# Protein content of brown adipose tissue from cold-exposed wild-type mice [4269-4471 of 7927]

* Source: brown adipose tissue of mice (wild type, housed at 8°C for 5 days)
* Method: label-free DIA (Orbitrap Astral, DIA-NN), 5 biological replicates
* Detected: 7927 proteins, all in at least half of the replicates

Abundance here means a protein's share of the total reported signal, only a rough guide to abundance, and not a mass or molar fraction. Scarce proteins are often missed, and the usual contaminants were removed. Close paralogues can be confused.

Pik3r1: 3.9 ppm; Nemf: 3.9 ppm; Ltbp3: 3.9 ppm; Commd4: 3.9 ppm; Becn1: 3.9 ppm; Inpp4a: 3.9 ppm; Trappc6a: 3.9 ppm, detected in 4 of 5; Pip4k2b: 3.9 ppm; Dolpp1: 3.8 ppm; Pdk3: 3.8 ppm; Foxk1: 3.8 ppm; Dym: 3.8 ppm; Wdr18: 3.8 ppm; Ercc3: 3.8 ppm; Hspa13: 3.8 ppm; Ano1: 3.8 ppm; Ripk3: 3.8 ppm.
Sipa1l1: 3.8 ppm; Syne1: 3.8 ppm; Lgals8: 3.8 ppm; Fuca1: 3.8 ppm; Arhgap26: 3.8 ppm; Snx17: 3.8 ppm; Ncbp1: 3.8 ppm; Ifngr1: 3.8 ppm; Pde1b: 3.8 ppm; Ctnnbl1: 3.8 ppm; Trim47: 3.8 ppm; Uevld: 3.8 ppm; Phka2: 3.8 ppm; Sbf2: 3.8 ppm; Mrps18a: 3.8 ppm; Pithd1: 3.8 ppm; Sugp1: 3.8 ppm.
Evl: 3.8 ppm; Arhgap12: 3.8 ppm; Pik3r4: 3.8 ppm; Cert1: 3.8 ppm; Coq8b: 3.8 ppm; Ttc27: 3.8 ppm; Aamdc: 3.8 ppm; Prex2: 3.7 ppm; Pten: 3.7 ppm; Rab30: 3.7 ppm; Nhsl2: 3.7 ppm; Neu1: 3.7 ppm; Dtnbp1: 3.7 ppm; Kif2a: 3.7 ppm; Tprg1l: 3.7 ppm; Ahsa2: 3.7 ppm; Dnajc30: 3.7 ppm.
Gcc2: 3.7 ppm; Rpp25l: 3.7 ppm; Exosc7: 3.7 ppm; Dock1: 3.7 ppm; Tmem168: 3.7 ppm; Mtmr9: 3.7 ppm; Slc35b2: 3.7 ppm; Pdf: 3.7 ppm; Luc7l3: 3.7 ppm; Arl6ip6: 3.7 ppm; Tax1bp1: 3.7 ppm; Syf2: 3.7 ppm; Pafah1b3: 3.7 ppm; Ascc3: 3.7 ppm; Vps39: 3.7 ppm; Fto: 3.7 ppm; Usp20: 3.7 ppm.
Otop1: 3.7 ppm; Mt2: 3.7 ppm; Rac2: 3.7 ppm; Vti1a: 3.7 ppm; Kin: 3.7 ppm; Ig kappa chain V-II region 7S34.1 (P01630): 3.7 ppm; Dhx29: 3.7 ppm; Ccdc12: 3.7 ppm; Vps51: 3.7 ppm; Gramd4: 3.7 ppm; Gtf3c4: 3.7 ppm; Nudcd3: 3.7 ppm; Taf12: 3.6 ppm; Retn: 3.6 ppm; Rasa3: 3.6 ppm; Smc2: 3.6 ppm; Zc3h13: 3.6 ppm.
Xpot: 3.6 ppm; Naa35: 3.6 ppm; Chmp6: 3.6 ppm; Lsm8: 3.6 ppm; Slc9a1: 3.6 ppm; Mrm3: 3.6 ppm; Mfap3: 3.6 ppm, detected in 4 of 5; Helz2: 3.6 ppm; Mpp2: 3.6 ppm; Sphk2: 3.6 ppm; Armc8: 3.6 ppm; Igtp: 3.6 ppm; Hfe: 3.6 ppm; Dolk: 3.6 ppm; Magi3: 3.6 ppm; Maea: 3.6 ppm; Fut8: 3.6 ppm.
Hs2st1: 3.6 ppm; Dnaja4: 3.6 ppm; Ldlr: 3.6 ppm; Hsd17b7: 3.6 ppm; Exog: 3.6 ppm; Tbk1: 3.5 ppm; Mfsd3: 3.5 ppm; Pus1: 3.5 ppm; Slc9a9: 3.5 ppm; Chchd4: 3.5 ppm; Ripk1: 3.5 ppm; Tmem242: 3.5 ppm; Fads3: 3.5 ppm; Mios: 3.5 ppm; Il16: 3.5 ppm; Fig4: 3.5 ppm; Tmem63b: 3.5 ppm.
Ptms: 3.5 ppm; Rgn: 3.5 ppm, detected in 4 of 5; Mapre2: 3.5 ppm; Phax: 3.5 ppm; Psme4: 3.5 ppm; Ankrd13a: 3.5 ppm; Clec2d: 3.5 ppm; Derl2: 3.5 ppm; Nup54: 3.5 ppm; Siglec1: 3.5 ppm; B4galt1: 3.5 ppm; Ybx2: 3.5 ppm; Kti12: 3.5 ppm; Xpo5: 3.5 ppm; Eogt: 3.5 ppm; Mkrn2: 3.5 ppm; Txndc11: 3.5 ppm.
Slc25a26: 3.5 ppm; Nudt4: 3.5 ppm; Znfx1: 3.5 ppm; Mindy2: 3.5 ppm; Trim16: 3.5 ppm; H2-Eb1: 3.5 ppm; C1qa: 3.5 ppm; Immp1l: 3.5 ppm; Tysnd1: 3.5 ppm; Prkca: 3.5 ppm; Braf: 3.5 ppm; Arnt: 3.4 ppm; Ythdf2: 3.4 ppm; Gimap8: 3.4 ppm; Trmt11: 3.4 ppm; Wbp2: 3.4 ppm; Akap9: 3.4 ppm.
Ppwd1: 3.4 ppm; Cd55: 3.4 ppm; Cog7: 3.4 ppm; Vnn1: 3.4 ppm; Dennd1a: 3.4 ppm; Ugt1a6: 3.4 ppm; Gna12: 3.4 ppm; Rell1: 3.4 ppm; Tbc1d8b: 3.4 ppm; Sik3: 3.4 ppm; Slc30a7: 3.4 ppm; Ptgs1: 3.4 ppm; Ring1: 3.4 ppm; Nfkb2: 3.4 ppm; Pdzd8: 3.4 ppm; Usp16: 3.4 ppm; Nav1: 3.4 ppm.
Pdlim3: 3.4 ppm; Uncharacterized protein KIAA0930 homolog (Q3UE31): 3.4 ppm; Septin6: 3.4 ppm; Lsp1: 3.4 ppm; Galnt7: 3.3 ppm; Necap1: 3.3 ppm; Dop1b: 3.3 ppm; Akap13: 3.3 ppm; Scaf4: 3.3 ppm; Tep1: 3.3 ppm; Vrk1: 3.3 ppm; Daglb: 3.3 ppm; Cdh2: 3.3 ppm; Mcm5: 3.3 ppm; Cdc34: 3.3 ppm; Ppp1r11: 3.3 ppm; Nasp: 3.3 ppm.
Inpp5b: 3.3 ppm; Lrrc14: 3.3 ppm; Dhx36: 3.3 ppm; Nfyc: 3.3 ppm; Mtm1: 3.3 ppm; Dpysl5: 3.3 ppm; Tdrd7: 3.3 ppm; Atp2b2: 3.3 ppm; Tbck: 3.3 ppm; Golim4: 3.3 ppm; Gbp3: 3.3 ppm; Pcif1: 3.3 ppm; Brd4: 3.3 ppm; Dohh: 3.2 ppm; Uncharacterized protein C1orf198 homolog (Q8C3W1): 3.2 ppm; Rbm15: 3.2 ppm.